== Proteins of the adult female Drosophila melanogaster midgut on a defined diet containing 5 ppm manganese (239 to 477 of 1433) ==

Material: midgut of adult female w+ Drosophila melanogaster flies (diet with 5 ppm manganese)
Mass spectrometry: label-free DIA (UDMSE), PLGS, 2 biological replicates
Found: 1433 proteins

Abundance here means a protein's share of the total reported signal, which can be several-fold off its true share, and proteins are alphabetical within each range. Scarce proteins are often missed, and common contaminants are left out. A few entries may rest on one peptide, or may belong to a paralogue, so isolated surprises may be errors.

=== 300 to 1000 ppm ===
gene,protein
150697_at,"Uncharacterized protein, isoform A"
AANATL3,aralkylamine N-acetyltransferase
Acbp2,Acyl-CoA-binding protein homolog
Acbp5,Acyl-CoA binding protein 5
ACC,Acetyl-CoA carboxylase_ isoform A
AcCoAS,Acetyl-coenzyme A synthetase
Acsl,Acyl-CoA synthetase long-chain_ isoform D
Actn,Alpha actinin_ isoform F
Adss,Adenylosuccinate synthetase
Ak2,Adenylate kinase 2
ALiX,ALG-2 interacting protein X
AnxB9,Annexin B9
ApepP,Xaa-Pro aminopeptidase ApepP
Ar3,BcDNA.GH10614
Aralar,"Electrogenic aspartate/glutamate antiporter Aralar, mitochondrial"
aralar1,Aralar1_ isoform F
Arf1,ADP-ribosylation factor 1
Arf79F,ADP ribosylation factor at 79F_ isoform J
armi,Probable RNA helicase armi
AspRS,Aspartyl-tRNA synthetase_ isoform A
ATPsyndelta,ATP synthase_ delta subunit_ isoform A
ATPsynF,"Putative ATP synthase subunit f, mitochondrial"
ATPsynG,ATP synthase subunit
bbg,Big bang_ isoform C
BcDNA:RH09070,RH09070p
betaTry,Trypsin beta
bs11h10.y1,CG7251-PA
bsd,non-specific serine/threonine protein kinase
bsf,Bicoid stability factor
Cad99C,Cadherin-99C
CAH1,Carbonic anhydrase 1
Cam,Calmodulin
Cand1,Cullin-associated and neddylation-dissociated 1_ isoform B
CCT2,Chaperonin containing TCP1 subunit 2
CCT7,T-complex protein 1 subunit eta
CCT8,Chaperonin containing TCP1 subunit 8
CG14366,"Kramer, isoform D"
CG2200,Probable alpha-aspartyl dipeptidase
CG32355,"Uncharacterized protein, isoform G"
CG8775,glutamyl aminopeptidase
CG9112,Reticulocalbin-3
CG9322,"Kramer, isoform E"
Chro,Chromator_ isoform A
Cht12,Chitinase 12
Cisd,CDGSH iron-sulfur domain protein
cora,Protein 4.1 homolog
COX5A,"Cytochrome c oxidase subunit 5A, mitochondrial"
Cpr,NADPH--cytochrome P450 reductase
CT14766,"Multidrug resistance protein 5, isoform E"
ctrip,Circadian trip_ isoform E
Cyp1,Peptidyl-prolyl cis-trans isomerase
Cyp12a5,"Probable cytochrome P450 12a5, mitochondrial"
Cyp12d1-p,"Probable cytochrome P450 12d1 proximal, mitochondrial"
Cyp28a5,Probable cytochrome P450 28a5
Cyp28d1,Probable cytochrome P450 28d1
Cyp9f2,Probable cytochrome P450 9f2
Cyt-b5,Cytochrome b5
Cyt-c-p,Cytochrome c proximal_ isoform B
D2hgdh,"D-2-hydroxyglutarate dehydrogenase, mitochondrial"
Dak1,UMP-CMP kinase
Dbp73D,Probable ATP-dependent RNA helicase Dbp73D
Dhc64C,"Dynein heavy chain, cytoplasmic"
Dmel\CG10472,RE65433p
Dmel\CG10576,"Uncharacterized protein, isoform A"
Dmel\CG10602,Leukotriene A(4) hydrolase
Dmel\CG11069,LD11139p
Dmel\CG11594,FGGY carbohydrate kinase domain-containing protein
Dmel\CG11771,LD37516p
Dmel\CG12896,1-Cys peroxiredoxin
Dmel\CG13492,DUF753 domain-containing protein
Dmel\CG14630,Gamma-butyrobetaine dioxygenase
Dmel\CG1532,"Uncharacterized protein, isoform A"
Dmel\CG15548,FI22211p1
Dmel\CG1907,Mitochondrial 2-oxoglutarate/malate carrier protein
Dmel\CG2200,dipeptidase E
Dmel\CG2852,Peptidyl-prolyl cis-trans isomerase
Dmel\CG32473,glutamyl aminopeptidase
Dmel\CG4752,FI03324p
Dmel\CG6484,GH21490p
Dmel\CG6830,RE03989p
Dmel\CG6891,Coactosin-like protein
Dmel\CG8006,GH28769p
Dmel\CG8366,RE54151p
Dmel\CG8773,Aminopeptidase
Dmel\CG8774,Aminopeptidase
Dmel\CG9498,FI04444p
DppIII,Dipeptidyl peptidase 3
E3,Dihydrolipoyl dehydrogenase
eEF1beta,Probable elongation factor 1-beta
eEF1delta,Probable elongation factor 1-delta
EG:25E8.1,EG:25E8.1 protein
eIF3a,Eukaryotic translation initiation factor 3 subunit A
eIF3e,Eukaryotic translation initiation factor 3 subunit E
eIF4G1,Eukaryotic translation initiation factor 4G1_ isoform B
Eip55E,Eip55E_ isoform A
Etf-QO,Electron transfer flavoprotein-ubiquinone oxidoreductase_ isoform A
fiz,"Fezzik, isoform A"
FOHSDR,GH01837p
Fum1,fumarate hydratase
gammaCOP,Coatomer subunit gamma
GluProRS,Bifunctional glutamate/proline--tRNA ligase
GstE12,Glutathione S transferase E12_ isoform A
GstE5,Glutathione S transferase E5
GstE6,Glutathione S transferase E6
GstE7,Glutathione S transferase E7
GstE8,Glutathione S transferase E8_ isoform A
GstO2,Glutathione S transferase O2_ isoform B
GstS1,Glutathione S-transferase S1
GstT4,GH16740p
Hacl,2-hydroxyacyl-CoA lyase
Hibadh,"3-hydroxyisobutyrate dehydrogenase, mitochondrial"
His2B,Histone H2B
His4,Histone H4
His4r,Histone H4
hob,Protein hobbit
Hsc70Cb,Hsc70Cb_ isoform G
Hsp60C,"60 kDa heat shock protein homolog 2, mitochondrial"
hts,Protein hu-li tai shao
Idh3b,Isocitric dehydrogenase subunit beta
IleRS,Isoleucyl-tRNA synthetase_ isoform A
IMP,Inositol-1-monophosphatase
Irp-1A,Iron regulatory protein 1A
Jon65Aiii,GH01508p
Jon74E,Jonah 74E_ isoform A
Kots,Kotsubu
l(2)37Cc,Lethal (2) 37Cc_ isoform D
LamC,Lamin-C
Ldsdh1,Short-chain dehydrogenase/reductase 3
LManII,Alpha-mannosidase
Lsp2,Larval serum protein 2
Mal-A2,Maltase A2
Mal-A3,Maltase A3
Mal-A4,Maltase A4
Men,Malic enzyme
Mhcl,Myosin heavy chain-like_ isoform B
Mlc-c,Myosin-2 essential light chain
Mlc1,Myosin alkali light chain 1_ isoform D
Mlc2,Myosin regulatory light chain 2
Moe,Moesin/ezrin/radixin homolog 1
MRP,Multidrug-Resistance like protein 1_ isoform C
ms(2)34Fe,Male sterile (2) 34Fe
MTA1-like,Metastasis associated 1-like_ isoform C
mTerf3,"Transcription termination factor 3, mitochondrial"
Myo31DF,Unconventional myosin ID
Nacalpha,Nascent polypeptide-associated complex subunit alpha
ND-39,NADH dehydrogenase (Ubiquinone) 39 kDa subunit_ isoform A
ND-42,"NADH dehydrogenase [ubiquinone] 1 alpha subcomplex subunit 10, mitochondrial"
nrm,Neuromusculin_ isoform E
Nup205,Nuclear pore complex protein Nup205
Oseg2,Intraflagellar transport protein 172 homolog
pav,Kinesin-like protein
Pdha,Pyruvate dehydrogenase E1 component subunit alpha
pepCG10602,Leukotriene A(4) hydrolase
Pgi,Glucose-6-phosphate isomerase
Pgk,Phosphoglycerate kinase
Pglym78,Phosphoglycerate mutase
Phb1,Prohibitin 1
Phb2,Prohibitin 2_ isoform D
Pka-R2,cAMP-dependent protein kinase type II regulatory subunit
Pmp70,Peroxisomal membrane protein 70 kDa_ isoform C
PolQ,DNA polymerase theta
polybromo,Polybromo
Ppox,Protoporphyrinogen oxidase
Ppt1,Palmitoyl-protein thioesterase 1
Prx2540-2,Peroxiredoxin 2540-2
Prx6b,1-Cys peroxiredoxin
PRY,Polycystin-related Y protein
Psa,Puromycin-sensitive aminopeptidase
pug,Pugilist_ isoform E
RCN2,Uncharacterized protein_ isoform G
Rel,Nuclear factor NF-kappa-B p110 subunit
RhoGEF3,Rho guanine nucleotide exchange factor 3_ isoform M
RpL10,Large ribosomal subunit protein uL16
RpL11,Ribosomal protein L11_ isoform B
RpL12,Large ribosomal subunit protein uL11
RpL15,Large ribosomal subunit protein eL15
RpL18,Ribosomal protein L18_ isoform B
RpL18A,Large ribosomal subunit protein eL20
RpL19,Large ribosomal subunit protein eL19
RpL22,Large ribosomal subunit protein eL22
RpL23A,FI01658p
RpL3,Large ribosomal subunit protein uL3
RpL31,Large ribosomal subunit protein eL31
RpL6,Ribosomal protein L6_ isoform A
RpL7A,Large ribosomal subunit protein eL8
RpL8,Large ribosomal subunit protein uL2
RpL9,Large ribosomal subunit protein uL6
Rpn2,26S proteasome non-ATPase regulatory subunit 1
Rpn7,26S proteasome non-ATPase regulatory subunit 6
RpS10a,Small ribosomal subunit protein eS10A
RpS12,Small ribosomal subunit protein eS12
RpS14a,Small ribosomal subunit protein uS11A
RpS15Aa,Small ribosomal subunit protein uS8A
RpS17,Small ribosomal subunit protein eS17
RpS19a,Small ribosomal subunit protein eS19A
RpS24,40S ribosomal protein S24
RpS27,40S ribosomal protein S27
RpS28b,Small ribosomal subunit protein eS28
RpS6,Small ribosomal subunit protein eS6
Sar1,small monomeric GTPase
Sccpdh2,RH49330p
ScpX,Sterol carrier protein 2
scra,Anillin
ScsbetaA,Succinate--CoA ligase
ScsbetaG,Succinate--CoA ligase
scu,3-hydroxyacyl-CoA dehydrogenase type-2
SdhB,"Succinate dehydrogenase [ubiquinone] iron-sulfur subunit, mitochondrial"
SERCA,Calcium-transporting ATPase sarcoplasmic/endoplasmic reticulum type
SerRS,serine--tRNA ligase
SP151,Peptidase S1 domain-containing protein
Spn55B,SD11922p
sqd,Squid_ isoform E
Ssadh,Succinate-semialdehyde dehydrogenase
SsRbeta,Translocon-associated protein subunit beta
Stip1,Stress-induced-phosphoprotein 1
su(r),Dihydropyrimidine dehydrogenase
sw,Cytoplasmic dynein 1 intermediate chain
Taldo,Probable transaldolase
Tapdelta,Translocon-associated protein subunit delta
Tep4,Thioester-containing protein 4_ isoform D
timeout,Timeout
Tm1,"Tropomyosin-1, isoforms 9A/A/B"
Toll-6,Toll-like receptor 6
tous,FI01301p
Tpi,Triosephosphate isomerase
Treh,Trehalase
trol,Terribly reduced optic lobes_ isoform AY
Tsf1,Transferrin
Uba1,Ubiquitin activating enzyme 1_ isoform C
Ugt37A2,UDP-glycosyltransferase family 37 member A2
Ugt37D1,FI03416p
UK114,RutC family protein UK114
up,"Troponin T, skeletal muscle"
Vha100-2,V-type proton ATPase subunit a
Vha100-4,V-type proton ATPase subunit a
Vha100-5,V-type proton ATPase subunit a
xmas,Protein xmas
yellow-f,Yellow-f_ isoform B
zip,"Myosin heavy chain, non-muscle"